## Polar metabolites in blood plasma of AppNL-G-F knock-in mice given oral saline

Plasma was taken from 7-month-old AppNL-G-F mice of both sexes after four months of oral saline given five times a week. In these mice the mouse App gene is humanized and carries the Swedish, Arctic and Iberian mutations, which cause amyloid-beta plaques to build up in the brain without overexpressing the precursor protein. They are the vehicle-treated model arm of a study of the probiotic Bifidobacterium breve MCC1274. Small charged metabolites were measured by capillary electrophoresis coupled to Fourier transform mass spectrometry.

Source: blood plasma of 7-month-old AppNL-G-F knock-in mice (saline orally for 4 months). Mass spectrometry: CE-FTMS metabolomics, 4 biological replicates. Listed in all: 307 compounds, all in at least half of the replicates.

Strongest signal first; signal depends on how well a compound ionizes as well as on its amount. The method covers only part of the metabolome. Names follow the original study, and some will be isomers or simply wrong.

1. Urea
2. Glutamine
3. Lactic acid
4. Leucine
5. Valine
6. Lysine
7. Phenylalanine
8. Isoleucine
9. Tryptophan
10. Creatine
11. Betaine
12. Proline
13. Arginine
14. Alanine
15. Tyrosine | found in 3 of 4
16. Taurine
17. Citric acid
18. Threonine
19. Methionine
20. Histidine
21. O-Acetylcarnitine
22. Glycerol | found in 3 of 4
23. Carnitine
24. Glycerophosphocholine
25. Citrulline
26. Glycine
27. Serine
28. Ornithine
29. Glutamic acid
30. Choline
31. Asparagine
32. Stachydrine
33. Taurocholic acid
34. 3-Hydroxybutyric acid
35. Uric acid
36. Malic acid
37. 3-Methylhistidine or 1-Methylhistidine | found in 3 of 4
38. Hydroxyproline
39. N6-Methyllysine
40. gamma-Glutamylglutamine | found in 3 of 4
41. Creatinine
42. Succinic acid | found in 3 of 4
43. Allantoin
44. Glutathione disulfide
45. Trimethylamine N-oxide
46. Cystine
47. Trigonelline
48. Dimethylglycine
49. Pipecolic acid
50. Indoxyl sulfate
51. Gluconic acid
52. Aspartic acid
53. Cysteine-glutathione disulfide
54. Isocitric acid | found in 3 of 4
55. Methionine sulfoxide
56. gamma-Butyrobetaine
57. Nicotinamide
58. Phosphorylcholine
59. cis-Aconitic acid
60. 2-Oxoglutaric acid
61. 4-Oxoproline
62. 2-Hydroxybutyric acid
63. Guanidoacetic acid
64. Uridine
65. Threonic acid
66. Uracil
67. Propionylcarnitine
68. Isethionic acid
69. CAR 4:0
70. gamma-Glutamylglycine
71. gamma-Glutamylisoleucine or gamma-Glutamylleucine
72. gamma-Glutamyllysine
73. Cytidine
74. gamma-Glutamylalanine
75. Lauric acid
76. Anserine
77. gamma-Glutamylarginine
78. N6,N6,N6-Trimethyllysine
79. Glycerol 3-phosphate
80. Glycolic acid
81. Pyruvic acid
82. Sarcosine
83. N1-Methyl-4-pyridone-5-carboxamide
84. Gluconolactone
85. Cholic acid
86. ADMA
87. Kynurenine
88. 3-Phenylpropionic acid
89. gamma-Glutamylserine
90. gamma-Glutamylphenylalanine
91. 2-Hydroxyvaleric acid
92. N6-Acetyllysine
93. 2,3-Bisphosphoglyceric acid
94. Pantothenic acid
95. gamma-Glutamylmethionine
96. 5-Oxoproline
97. Homocitrulline
98. S-Sulfocysteine
99. Cystathionine
100. Hypotaurine
101. gamma-Glutamylvaline
102. Serotonin
103. 2-Oxoisovaleric acid
104. gamma-Glutamylthreonine
105. gamma-Glutamyltyrosine
106. Ribulose 5-phosphate
107. Thymine
108. Fructosyl-valine
109. Hippuric acid
110. Glyceric acid
111. 5-Hydroxylysine
112. Salicylic acid
113. Ethanolamine
114. 4-Guanidinobutyric acid
115. gamma-Glutamylcitrulline
116. Spermidine
117. Phosphoethanolamine
118. Deoxycytidine
119. Thymidine
120. Glucose 6-phosphate
121. ATP
122. Glucuronic acid
123. N-Acetylhistidine
124. 4-Hydroxyphenylpyruvic acid | found in 3 of 4
125. ADP
126. Butyric acid or Isobutyric acid | found in 2 of 4
127. Pyridoxal
128. gamma-Glutamylasparagine
129. N-Acetylglycine
130. SDMA
131. Homoserine
132. Ethyl glucuronide
133. Urocanic acid
134. 1-Methylnicotinamide
135. S-Methylcysteine
136. Carnosine
137. Carboxymethyllysine
138. N-Methylarginine
139. gamma-Glutamylglutamic acid
140. AMP
141. Deoxyuridine
142. 4-Acetamidobutanoic acid
143. CAR 5:0
144. Homoarginine
145. Guanidinosuccinic acid
146. beta-Alanine
147. Thiamine
148. gamma-Glutamylhistidine
149. Acetoacetic acid | found in 3 of 4
150. N-Acetylserine
151. N-Acetylphenylalanine
152. trans-Glutaconic acid | found in 3 of 4
153. Argininosuccinic acid
154. N-Methylproline
155. N-Acetyllysine
156. Picolinic acid | found in 3 of 4
157. 1-Methyl-4-imidazoleacetic acid
158. gamma-Glutamyltryptophan
159. Isovalerylalanine
160. Homocarnosine
161. Glucaric acid
162. Ophthalmic acid
163. 2-Hydroxy-4-methylvaleric acid
164. Acetoacetamide
165. 3-Phosphoglyceric acid
166. Glucosamine or Galactosamine
167. N-Acetyltryptophan
168. N-Acetylalanine
169. Indole-3-propionic acid
170. Phosphocreatine
171. N8-Acetylspermidine
172. Orotic acid
173. gamma-Glu-Val-Gly
174. S-Methylmethionine
175. N-Acetylglutamic acid
176. Galacturonic acid
177. Myristoleic acid
178. gamma-Glutamylornithine | found in 2 of 4
179. 1-Methyladenosine
180. Thiamine phosphate
181. N-Glycolylneuraminic acid
182. N-Acetylleucine
183. gamma-Glutamyltaurine
184. Dihydrobiopterin
185. Ascorbic acid 2-sulfate
186. Glyoxylic acid | found in 3 of 4
187. Betonicine
188. 6-Hydroxyhexanoic acid
189. N-Acetylneuraminic acid
190. 3-Hydroxy-3-methylglutaric acid | found in 3 of 4
191. Glucose 1-phosphate
192. S-Methylglutathione
193. N-Acetylaspartic acid
194. N-Acetylglutamine | found in 3 of 4
195. 7-Methylguanine
196. 2-Methylserine
197. 6-Aminohexanoic acid | found in 2 of 4
198. N-Acetylglucosamine 1-phosphate
199. Fructose 6-phosphate
200. 11-Aminoundecanoic acid
201. Imidazolelactic acid
202. N-Acetyltyrosine
203. Xanthosine | found in 3 of 4
204. N-Acetyl-beta-alanine
205. N-Acetylmethionine
206. Cinnamic acid
207. 3-Ureidopropionic acid
208. Riboflavin
209. Putrescine
210. 5-Aminolevulinic acid
211. Gly-Asp
212. Azelaic acid | found in 3 of 4
213. Imidazole-4-acetic acid
214. 4-Pyridoxic acid | found in 3 of 4
215. 3-Hydroxykynurenine
216. Dihydroxyacetone phosphate
217. 2,6-Diaminopimelic acid
218. 3-Aminobutyric acid | found in 3 of 4
219. myo-Inositol phosphate
220. threo-beta-Methylaspartic acid | found in 2 of 4
221. 5-Methyl-2'-deoxycytidine
222. Mevalonic acid
223. O-Sulfoserine
224. Isoglutamic acid | found in 3 of 4
225. S-Adenosylmethionine
226. N-Acetylasparagine
227. 3-Amino-2-piperidone
228. 3-Methoxytyrosine
229. Taurocyamine
230. N-Formylkynurenine
231. N1-Methylguanosine
232. Lipoamide
233. 8-Hydroxyoctanoic acid | found in 3 of 4
234. 3-Methylhistamine
235. 1-Methylhistamine
236. Gly-Gly
237. Thiazolidine-4-carboxylic acid
238. GDP | found in 3 of 4
239. Indole-3-acetic acid
240. cAMP
241. 4-Hydroxymandelic acid or Homogentisic acid | found in 3 of 4
242. GTP
243. Sulfotyrosine
244. 2,5-Dihydroxybenzoic acid
245. Imidazolepropionic acid
246. Sedoheptulose 7-phosphate
247. Histamine
248. S-Adenosylhomocysteine | found in 3 of 4
249. FAD
250. N-Formylmethionine | found in 3 of 4
251. Glycocholic acid | found in 2 of 4
252. IMP | found in 3 of 4
253. Trimethylamine | found in 2 of 4
254. GMP
255. Xylulose 5-phosphate | found in 3 of 4
256. Saccharopine
257. CMP-N-acetylneuraminic acid | found in 3 of 4
258. Spermine
259. Prostaglandin E2 | found in 3 of 4
260. 5'-Methylthioadenosine
261. 10-Hydroxydecanoic acid | found in 3 of 4
262. Mucic acid | found in 3 of 4
263. S-Carboxymethylcysteine
264. dGDP
265. N-Acetylornithine
266. CAR 12:0
267. Quinolinic acid | found in 2 of 4
268. Ferulic acid | found in 3 of 4
269. 1-Methyluric acid | found in 3 of 4
270. Ribose 5-phosphate | found in 2 of 4
271. N-Acetylmuramic acid | found in 2 of 4
272. Suberic acid | found in 2 of 4
273. 4-Aminohippuric acid
274. CAR 8:0 | found in 2 of 4
275. 4-Methyl-5-thiazoleethanol
276. Glucosaminic acid
277. CAR 3:0;DC | found in 3 of 4
278. Nicotinamide riboside
279. N-Formylanthranilic acid | found in 2 of 4
280. Tyrosine methyl ester
281. Retinoic acid | found in 2 of 4
282. N-Acetylputrescine
283. Biopterin
284. N-Acetylglucosylamine | found in 3 of 4
285. beta-Tyrosine | found in 2 of 4
286. Orotidine | found in 2 of 4
287. Mannosamine | found in 2 of 4
288. Adenosine | found in 3 of 4
289. 5-Hydroxyindoleacetic acid | found in 2 of 4
290. UTP | found in 2 of 4
291. 5-Methylcytosine | found in 3 of 4
292. 2-Hydroxyoctanoic acid | found in 2 of 4
293. Formiminoglutamic acid | found in 2 of 4
294. 3-Methyladenine
295. Tyr-Glu
296. N6-Methyl-2'-deoxyadenosine | found in 3 of 4
297. Norepinephrine or 6-Hydroxydopamine | found in 3 of 4
298. beta-Alanyl-lysine
299. 3-Guanidinopropionic acid | found in 2 of 4
300. Homocystine | found in 3 of 4
301. Glutathione | found in 2 of 4
302. Pyridoxamine | found in 2 of 4
303. His-Glu | found in 3 of 4
304. Pyridoxine | found in 2 of 4
305. Metanephrine | found in 2 of 4
306. Decarboxylated S-adenosylmethionine | found in 2 of 4
307. 4-(beta-Acetylaminoethyl)imidazole | found in 2 of 4

Urea, glutamine, lactate and the essential amino acids rank highest, as in ordinary mouse plasma. Taurocholic acid, a major taurine-conjugated bile acid of mice, appears among the more abundant compounds.